**Caenorhabditis elegans CELE_T03F1.11 (EF-hand domain-containing protein)**

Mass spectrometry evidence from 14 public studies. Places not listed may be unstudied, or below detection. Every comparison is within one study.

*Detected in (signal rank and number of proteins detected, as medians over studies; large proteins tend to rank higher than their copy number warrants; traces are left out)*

* young adult  rank 550 of 3000 (2 studies, 540 to 560)
* whole organism  rank 680 of 4100 (4 studies, 120 to 1100)
* whole body  rank 900 of 4900 (4 studies, 350 to 1400)
* adult worm  rank 720 of 2100 (1 study)
* whole animal  rank 1200 of 6000 (1 study)
* L4 larva  rank 860 of 1700 (1 study)
* larva  rank 1500 of 3300 (1 study)
* dauer larva  rank 1600 of 3100 (1 study)

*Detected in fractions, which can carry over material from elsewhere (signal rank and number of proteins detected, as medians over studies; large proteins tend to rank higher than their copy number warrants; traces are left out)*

* whole-animal lysate, soluble fraction  rank 980 of 4000 (1 study)

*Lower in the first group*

* adult day 10 vs adult day 1 — single whole adult Caenorhabditis elegans worms — 1.6-fold (n=10)
* ncl-1 RNAi vs control RNAi at adult day 12 — whole adult Caenorhabditis elegans worms fed E. coli HT115 — 1.6-fold (n=5)